== LOXL4 – Lysyl oxidase homolog 4 in Homo sapiens ==

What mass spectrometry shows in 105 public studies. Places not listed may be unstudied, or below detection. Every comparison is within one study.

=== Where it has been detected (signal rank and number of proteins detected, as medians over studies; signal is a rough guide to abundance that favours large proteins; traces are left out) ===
• lens capsule | #190 of 700 (2 studies, 160 to 230)
• inner limiting membrane | #200 of 670 (1 study)
• epiretinal membrane | #360 of 1200 (1 study)
• HSMM-C3 cells | #1300 of 4100 (1 study)
• A375R cells | #1500 of 5600 (1 study)
• NP/inner annulus fibrosus | #650 of 990 (1 study)
• astrocytes | #1700 of 5600 (1 study)
• outer annulus fibrosus | #900 of 1500 (1 study)
• WM239A cells | #2100 of 7200 (1 study)
• stem cell-derived islets | #1800 of 4700 (1 study)
• pancreatic islets | #1900 of 5200 (2 studies, 1700 to 2200)
• Capan-2 cells | #1300 of 2400 (1 study)
• skin fibroblasts | #2400 of 7300 (2 studies, 2200 to 2700)
• mesenchymal stem cells | #2400 of 6900 (2 studies, 2100 to 2600)
• A375 cells | #2300 of 5500 (7 studies, 650 to 2900)
• subcutaneous adipose tissue | #2000 of 3900 (1 study)
• astrocytes (Homo sapiens with Severe acute respiratory syndrome coronavirus 2) | #2500 of 5600 (1 study)
• VM-Cub-1 cells | #1600 of 2400 (1 study)
• aortic smooth muscle cells | #2400 of 5300 (1 study)
• astrocytes (Homo sapiens with Human immunodeficiency virus 1 with Severe acute respiratory syndrome coronavirus 2) | #2500 of 5600 (1 study)
• bronchial epithelial cells | #2100 of 3700 (1 study)
• proximal tubular epithelial cells | #2800 of 6400 (1 study)
• hepatic stellate cells | #3000 of 6400 (1 study)
• HPAC cells | #3000 of 6100 (1 study)
• iPSC-derived cardiomyocytes | #3100 of 6500 (1 study)
• coronary artery smooth muscle cells | #2300 of 3400 (1 study)
• dermal fibroblasts | #3100 of 6400 (3 studies, 2600 to 4000)
• nasal mucosa | #2500 of 4000 (1 study)
• pancreatic neuroendocrine neoplasm | #3300 of 7000 (1 study)
• 3D bone model | #2300 of 3300 (1 study)
• HFFF2 cells | #3300 of 6700 (1 study)
• pancreas | #3000 of 5500 (2 studies, 2900 to 3000)
• Hep3B2.1-7 cells | #3300 of 6600 (1 study)
• Tig120 fibroblasts | #2400 of 3500 (1 study)
• iPSC-derived cardioids | #3000 of 4600 (1 study)
• MDA-MB-231 cells | #4000 of 7900 (4 studies, 1700 to 6100)
• D283 Med cells | #4400 of 9600 (1 study)
• AsPC-1 cells | #3700 of 6700 (1 study)
• valve interstitial cells | #4100 of 7600 (1 study)
• anterior lens capsule | #3500 of 5500 (1 study)
• U2OS cells | #4000 of 7000 (6 studies, 1100 to 4400)
• thoracic aorta | #4000 of 6800 (1 study)
• melanoma cells | #4400 of 7400 (1 study)
• jejunal enteroids | #4200 of 6700 (1 study)
• DKFZ-BT66 cells | #3800 of 5700 (1 study)
• foreskin fibroblasts | #4500 of 7200 (1 study)
• SNU-423 cells | #4300 of 6600 (1 study)
• HepG2 cells | #4900 of 8400 (2 studies, 3400 to 6400)
• Huh7 cells | #5800 of 11000 (1 study)
• mesangial cells | #4600 of 6800 (1 study)
• metastatic pancreatic ductal adenocarcinoma tumor | #4700 of 7000 (1 study)
• OVCAR-3 cells | #4800 of 7300 (1 study)
• lentoid bodies | #5600 of 8700 (1 study)
• cultured cancer cells | #5500 of 8300 (1 study)
• lung | #5800 of 8800 (1 study)
• PC-3 cells | #6000 of 9000 (1 study)

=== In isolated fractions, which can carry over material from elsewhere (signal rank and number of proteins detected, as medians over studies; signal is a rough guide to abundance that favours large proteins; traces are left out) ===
• Capan-2 cells, culture medium | #120 of 560 (1 study)
• AsPC-1 cells, culture medium | #350 of 1300 (1 study)
• bronchial epithelial cells, mucus | #620 of 4000 (1 study)
• BxPC-3 cells, culture medium | #520 of 2600 (1 study)
• SW480 cells, culture medium | #860 of 5100 (1 study)
• nasal epithelial cells, mucus | #810 of 4000 (1 study)
• ASC52telo cells, extracellular vesicles | #870 of 3700 (1 study)
• iPSC-derived cardiac fibroblast matrix, decellularized extracellular matrix | #1200 of 5700 (1 study)
• glioblastoma cells, mitochondria-associated membranes | #2100 of 7500 (1 study)

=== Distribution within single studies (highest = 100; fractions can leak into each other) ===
• hepatic stellate cells 100, liver sinusoidal endothelial cells 6
• SH-4 cells 100, A375 cells 51, SK-MEL-1 cells 3, SK-MEL-3 cells 2, down to G-361 cells 1
• HPAC cells 100, AsPC-1 cells 68, SW1990 cells 10
• fractions of MDA-MB-231 cells: small extracellular vesicles 100, large extracellular vesicles 22, motile vesicles 15, blebbisomes 5

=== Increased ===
• BRAF-inhibitor-resistant A375R vs parental A375, both DMSO-treated [BRAF-inhibitor-resistant human A375R melanoma cells selected with PLX4032 vs human A375 melanoma cells]: 4.9× (n=4)
• differentiated cells vs stem cells [differentiated epithelial cells of human colon organoids grown in vitro vs stem cells of human colon organoids grown in vitro]: 1.5× (n=3)
• FBL knockdown vs scrambled control, 48 h [cultured human cells]: 8.2× (n=3)
• chronic heat stress 39 °C for 4 days vs 37 °C, Hsp90α knockout [human HEK293T cells]: 2× (n=3)
• testosterone, follistatin and myokine cocktail combined vs untreated [human embryonic stem cell-derived skeletal muscle myotubes (GENEA016 line) differentiated in culture]: 2.8× (n=3)
• MG132 (from 2 h after infection) vs no MG132, in vaccinia virus infection at 12 h [human HFFF-TERT fibroblasts]: 1.5× (n=3)
• 25 µM mitragynine (24 h) vs DMSO vehicle [human HT-29 colorectal adenocarcinoma cells]: 1.6× (n=5)
• 50 µM mitragynine (24 h) vs DMSO vehicle [human HT-29 colorectal adenocarcinoma cells]: 1.5× (n=5)
• day 1 vs day 0 of neuronal differentiation [H9 human embryonic stem cells differentiating into induced neurons by NGN2 induction]: 3.3× (n=2)
• day 2 vs day 0 of neuronal differentiation [H9 human embryonic stem cells differentiating into induced neurons by NGN2 induction]: 10× (n=2)
• day 4 vs day 0 of neuronal differentiation [H9 human embryonic stem cells differentiating into induced neurons by NGN2 induction]: 16× (n=2)
• day 6 vs day 0 of neuronal differentiation [H9 human embryonic stem cells differentiating into induced neurons by NGN2 induction]: 15× (n=2); this study has 3 more such comparisons
• day 60 vs day 5 of maturation, wild type [human iPSC-derived cardiomyocytes]: quantified only in WT day 60 flat (n=3)
• day 60 vs day 5 of maturation, cTnC D65A mutant [human iPSC-derived cardiomyocytes]: quantified only in D65A day 60 flat (n=3)
• day 17 of differentiation vs day 0 iPSCs [human Ff-I01 iPSCs differentiated into hepatocyte-like cells in 2D culture]: 2.7× (n=2)
• day 21 of differentiation vs day 0 iPSCs [human Ff-I01 iPSCs differentiated into hepatocyte-like cells in 2D culture]: 19× (n=3)
• pitavastatin (24 h) vs DMSO, in BRAF-inhibitor resistant cells [human K029A melanoma cells]: 1.6× (n=3)
• chronic BRAF-inhibitor resistant vs parental, both DMSO-treated [human K029A melanoma cells]: 1.3× (n=3)
• doxycycline-induced expanded PABPN1 (Ala16) vs vehicle [insoluble fraction of human MB135 myoblasts with inducible PABPN1 Ala16]: 5× (n=3)
• palbociclib (7 days) vs DMSO, in serum-containing medium [human MDA-MB-231 breast cancer cells]: 2.8× (n=2)
• palbociclib (7 days) vs DMSO, serum-free medium for the last 24 h [human MDA-MB-231 breast cancer cells]: 2.5× (n=3)
• palbociclib (7 days) vs DMSO [serum-free culture medium of human MDA-MB-231 breast cancer cells]: 2.1× (n=3)
• 10 µM TCBPA vs DMSO (8 days) [in vitro differentiated human SGBS adipocytes]: 1.6× (n=4)
• Nutlin-3a (24 h) vs DMSO, in parental cells [human U2OS osteosarcoma cells]: 2× (n=10)
• Nutlin-3a (24 h) vs DMSO, in RFX7 knock-out cells [human U2OS osteosarcoma cells]: 1.7× (n=10)

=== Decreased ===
• auranofin vs untreated control [human A375 melanoma cells]: 2.3× (n=3)
• riboflavin-deficient vs 1 µM riboflavin medium, 96 h [human A375 melanoma cells]: 1.6× (n=5)
• riboflavin-deficient vs 1 µM riboflavin medium, 144 h [human A375 melanoma cells]: 2× (n=5)
• CR-1-31-B (10 nM, 36 h) vs DMSO [BRAF-inhibitor-resistant human A375R melanoma cells selected with PLX4032]: 4.7× (n=4)
• osteogenic induction for 14 days vs growth medium (day 0), mock control cells [human ASC/TERT1 adipose-derived mesenchymal stem cells carrying an empty vector]: 1.9× (n=3)
• osteogenic induction for 14 days vs growth medium (day 0), control shRNA cells [human ASC/TERT1 adipose-derived mesenchymal stem cells carrying a control shRNA vector]: 2.2× (n=3)
• SARS-CoV-2 infection vs mock [primary human brain astrocytes cultured from healthy cortical tissue]: 1.8× (n=3)
• HIV-1 and SARS-CoV-2 co-infection vs mock [primary human brain astrocytes cultured from healthy cortical tissue]: 2× (n=3)
• PNPLA3-I148M vs wild-type PNPLA3 [human Hep3B hepatoma cells with endogenous PNPLA3 (HiBiT-tagged)]: 2.1× (n=8)
• PNPLA3-I148M vs wild-type PNPLA3, both treated with oleic acid for 16 h [human Hep3B hepatoma cells with endogenous PNPLA3 (HiBiT-tagged)]: 1.9× (n=8)
• PRMT6 knockout vs none, both in JMJD5 knockout cells [human HepG2 cells]: 1.6× (n=3)
• HCMV infection (72 h) vs mock, in wild-type cells [human HFF-1 foreskin fibroblasts]: 2× (n=4)
• iPSC 201B7 vs parental dermal fibroblasts [human induced pluripotent stem cells 201B7 vs human dermal fibroblasts HDF1388 in culture]: quantified only in Fibroblasts (n=3)
• day 21 of neuronal differentiation vs undifferentiated iPSCs [human KOLF2.1J iPSCs differentiated into neurons in culture]: quantified only in day 0 (n=5)
• pitavastatin plus GGPP vs pitavastatin alone, in BRAF-inhibitor resistant cells [human K029A melanoma cells]: 1.9× (n=3)
• TGF-β for 48 h (samples labelled tgfb_2ug) vs untreated [primary human kidney proximal tubular epithelial cells (hTECs) expanded in culture]: 1.3× (n=3)
• STAU1 knockdown vs control [human RD embryonal rhabdomyosarcoma cells]: 4.4× (n=3)
• CPSF6 knockdown vs non-silencing control, both at 37 °C [human U-2 OS osteosarcoma cells]: 1.7× (n=4)
• 32 °C vs 37 °C in non-silencing control cells [human U-2 OS osteosarcoma cells]: 1.5× (n=4)
• H2O2 (60 min) vs untreated [chromatin fraction of human U2OS cells]: quantified only in untreated (n=4)
• Bardoxolone vs DMSO [human U2OS cells]: 1.6× (n=4)
• 100 mM ethanol for 48 h vs untreated [human VL-17A cells (HepG2 derivative overexpressing alcohol dehydrogenase and CYP2E1)]: 2.1× (n=5)

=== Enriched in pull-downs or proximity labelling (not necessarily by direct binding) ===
• HA-EDEM2 pull-down vs empty vector pull-down [anti-HA pull-downs from human A375 melanoma cells]: 67× (n=3)
• StcE E447D pull-down vs unenriched lysate [StcE E447D mucin pull-downs from human Capan-2 pancreatic cancer cell lysate vs human Capan-2 pancreatic cancer cell lysate]: 410× (n=3)
• ARID1A antibody pull-down vs IgG control [anti-ARID1A co-immunoprecipitations from human UROtsa urothelial cells]: 3× (n=3)

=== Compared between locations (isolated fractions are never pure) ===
• hepatic stellate cells vs hepatocytes [Homo sapiens]: quantified only in Stellate cells (n=3)
• MoVes vs small EVs [extracellular vesicles from human MDA-MB-231 breast cancer cells]: 6.1× lower (n=3)
• islets vs exocrine tissue, non-pregnant [Homo sapiens]: 4.7× higher (n=6)